## Pseudomonas aeruginosa PA0735 (DUF4824 family protein) [Q9I5J4]

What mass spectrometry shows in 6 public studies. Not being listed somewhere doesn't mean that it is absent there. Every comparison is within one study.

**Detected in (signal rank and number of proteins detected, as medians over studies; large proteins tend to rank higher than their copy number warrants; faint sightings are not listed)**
cultured cells (Pseudomonas aeruginosa with Pseudomonas phage WCHPA-P1) | rank 1100 of 3400 (1 study)
cultured cells | rank 1700 of 3800 (4 studies, 1500 to 2200)
cultured cells (Pseudomonas aeruginosa with Pseudomonas phage phiKZ) | rank 1800 of 3300 (1 study)

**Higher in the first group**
Pseudomonas aeruginosa clinical isolate LESB58 grown in cation-adjusted Mueller-Hinton broth | carbenicillin (4 h) vs untreated 4 h control | 8.7x (n=4)